**Map9 – Microtubule-associated protein 9, Mus musculus**

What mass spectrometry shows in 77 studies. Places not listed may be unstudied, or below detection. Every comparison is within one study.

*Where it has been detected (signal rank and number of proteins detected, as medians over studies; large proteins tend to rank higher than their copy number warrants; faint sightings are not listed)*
- MIN6 cells  rank 2000 of 8300 (1 study)
- frontal cortex  rank 2000 of 5400 (2 studies, 1800 to 2200)
- cortical neurons  rank 2200 of 6500 (4 studies, 1200 to 3200)
- primary neurons  rank 2900 of 9200 (1 study)
- striatum  rank 2600 of 6500 (5 studies, 2000 to 3100)
- cerebral cortex  rank 2700 of 6800 (7 studies, 2000 to 4400)
- prefrontal cortex  rank 2600 of 6200 (3 studies, 2400 to 2600)
- cortical neurons (Mus musculus with West Nile virus)  rank 2500 of 4800 (1 study)
- forebrain excitatory neurons  rank 2500 of 4700 (1 study)
- lung tumor  rank 2700 of 5500 (1 study)
- dentate gyrus  rank 2500 of 4700 (1 study)
- hippocampal CA pyramidal cell layer  rank 2300 of 3800 (1 study)
- brain  rank 3000 of 6300 (16 studies, middle half 2600 to 3600)
- dentate gyrus granule cell layer  rank 2400 of 3700 (1 study)
- brain endothelial cells  rank 3000 of 5500 (1 study)
- hippocampus  rank 3600 of 6300 (12 studies, middle half 2600 to 4000)
- liver  rank 4700 of 11000 (1 study)
- hypothalamus  rank 3700 of 6300 (3 studies, 1400 to 4800)
- pancreatic islets  rank 4300 of 8500 (2 studies, 3700 to 4900)
- midbrain  rank 3400 of 5100 (1 study)
- kidney  rank 4900 of 11000 (1 study)
- podocytes  rank 4100 of 7400 (1 study)
- embryonic stem cells  rank 4200 of 7200 (2 studies, 4100 to 4300)
- hippocampal neurons  rank 4400 of 8000 (1 study)
- neural retina  rank 3900 of 6200 (2 studies, 3400 to 4500)
- thalamus  rank 4800 of 8800 (1 study)
- retina  rank 4200 of 6700 (4 studies, 3000 to 5000)
- neuroblastoma tumor  rank 5400 of 8200 (2 studies, 3900 to 6900)

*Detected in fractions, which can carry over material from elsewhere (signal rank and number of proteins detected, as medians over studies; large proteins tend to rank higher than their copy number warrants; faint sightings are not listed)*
- cerebral cortex, synaptoneurosomes  rank 2600 of 8600 (1 study)

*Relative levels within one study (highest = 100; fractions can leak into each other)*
- cerebral cortex 100, hippocampus 62, cerebellum 41
- brain 100, liver 29, kidney 27
- frontal cortex 100, hippocampus 93, olfactory bulb 84, striatum 78, down to cerebellum 48

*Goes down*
- NMDA-induced chemical LTD vs untreated [primary cortical neurons cultured from E16.5 C57BL/6 mouse embryos]: 1.8-fold (n=4)
- CYLD-deficient vs wild-type, day 4 of reprogramming [mouse embryonic fibroblasts and early iPSC colonies during reprogramming with Yamanaka factors]: 1.9-fold (n=3)
- Ctu1 knockout vs control, both with 50 nM rapamycin [mouse EPP2 pancreatic cancer cells with doxycycline-induced Cas9]: 2-fold (n=5)

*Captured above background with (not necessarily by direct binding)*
- Nex-TurboID vs wild type without TurboID [streptavidin pull-downs of biotinylated proteins from brain of adult mice]: 3.1-fold (n=3)

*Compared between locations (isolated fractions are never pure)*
- cerebellum vs frontal cortex [Mus musculus]: 2.1-fold lower (n=8)
- kidney vs brain [Mus musculus]: 3.7-fold lower (n=2)
- liver vs brain [Mus musculus]: 3.4-fold lower (n=2)
- outer nuclear layer vs photoreceptor segments, in control mice [Mus musculus]: 3.4-fold higher (n=6)

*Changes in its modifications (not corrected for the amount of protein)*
- S102 phosphorylation (Q3TRR0): high KCl (56 mM, 5 min) vs low KCl (5.6 mM, 5 min) [cultured hippocampal neurons from mouse embryos (DIV21)]: 2.1-fold lower (n=4)
- S160 phosphorylation (Q3TRR0): HBSS starvation (1 h) vs fed DMEM, in ULK1-re-expressing cells [ULK1/ULK2 double knockout mouse embryonic fibroblasts]: 1.5-fold lower (n=5)
- S160 phosphorylation (Q3TRR0): pilocarpine-induced status epilepticus vs mock treatment, both 4 h after, diazepam given to both [hippocampus of adult male C57BL/6N mice]: 1.4-fold lower (n=4)
- S257 phosphorylation (Q3TRR0): 72 h of epiblast-like cell induction vs untreated [mouse embryonic stem cells (E14TG2a) differentiated towards epiblast-like cells]: 2.8-fold higher (n=4)
- S260 phosphorylation (Q3TRR0): dexamethasone vs untreated, both insulin-stimulated [mouse 3T3-L1 adipocytes differentiated in culture]: 2.2-fold lower (n=4)
- S260 phosphorylation (Q3TRR0): pilocarpine-induced status epilepticus vs mock treatment, both 4 h after, diazepam given to both [hippocampus of adult male C57BL/6N mice]: 1.8-fold lower (n=4)
- S389 phosphorylation (Q3TRR0): HBSS starvation (1 h) vs fed DMEM, in ULK1-re-expressing cells [ULK1/ULK2 double knockout mouse embryonic fibroblasts]: 2.2-fold higher (n=5)
- S414 phosphorylation (Q3TRR0): insulin stimulation vs no insulin, both untreated [3T3-L1 adipocytes differentiated in culture from fibroblasts]: 2-fold lower (n=4)
- S414 phosphorylation (Q3TRR0): insulin (100 nM, 10 min) vs no insulin, in control cells [mouse 3T3-L1 adipocytes differentiated in culture]: 2.8-fold lower (n=6)
- S414 phosphorylation (Q3TRR0): insulin (100 nM, 10 min) vs no insulin, in dexamethasone-treated cells [mouse 3T3-L1 adipocytes differentiated in culture]: 1.9-fold lower (n=4)
- S414 phosphorylation (Q3TRR0): insulin (100 nM, 10 min) vs no insulin, in TNF-treated cells [mouse 3T3-L1 adipocytes differentiated in culture]: 2.2-fold lower (n=4)
- S414 phosphorylation (Q3TRR0): insulin (100 nM, 10 min) vs no insulin, in MPQ-treated cells [mouse 3T3-L1 adipocytes differentiated in culture]: 2.5-fold lower (n=4)
- S414 phosphorylation (Q3TRR0): insulin (100 nM, 10 min) vs no insulin, in antimycin A-treated cells [mouse 3T3-L1 adipocytes differentiated in culture]: 2-fold lower (n=4)
- S414 phosphorylation (Q3TRR0): 4OHT induction of cRAF-ErT2 (2 h) vs non-induced, both with DMSO [Erk1-knockout, Erk2-null mouse embryonic stem cells expressing analogue-sensitive Erk2 Q103A and inducible cRAF-ErT2]: 3.2-fold lower (n=3)
- S414 phosphorylation (Q3TRR0): high KCl (56 mM, 5 min) vs low KCl (5.6 mM, 5 min) [cultured hippocampal neurons from mouse embryos (DIV21)]: 2.7-fold lower (n=4)